== Neurospora crassa Polyadenylate-binding protein, cytoplasmic and nuclear (pabp-1) ==

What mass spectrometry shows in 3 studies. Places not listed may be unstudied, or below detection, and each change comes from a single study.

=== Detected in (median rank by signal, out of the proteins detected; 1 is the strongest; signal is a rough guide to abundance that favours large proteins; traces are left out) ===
- cultured cells; no. 120 of 3200 (2 studies, 69 to 170)
- mycelium; no. 150 of 3600 (1 study)
- conidia; no. 160 of 3600 (1 study)